Caenorhabditis elegans CELE_Y58A7A.3 IBR domain-containing protein [Q966A6]

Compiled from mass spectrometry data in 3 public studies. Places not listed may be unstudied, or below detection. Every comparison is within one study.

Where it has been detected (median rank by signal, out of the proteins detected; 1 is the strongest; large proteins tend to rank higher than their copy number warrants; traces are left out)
* young adult — #3500 of 5400 (1 study)

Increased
* UV-B (60 mJ/cm2, 6 h) vs mock treatment, in whole L1 larvae of Caenorhabditis elegans (wild type N2): 54-fold (n=5)
* UV-B (60 mJ/cm2, 6 h) vs mock treatment, in whole L1 larvae of Caenorhabditis elegans lin-52(n771) mutants: 91-fold (n=5)
* cisplatin (300 ug/ml, 6 h) vs untreated, in 1-day-old adult Caenorhabditis elegans wild-type worms: 4-fold (n=4)
* cisplatin (300 ug/ml, 6 h) vs untreated, in sek-1 mutants, in 1-day-old adult Caenorhabditis elegans sek-1 mutant worms: 4.3-fold (n=4)

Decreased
* adult day 10 vs adult day 5, in single whole adult Caenorhabditis elegans worms: 1.6-fold (n=10)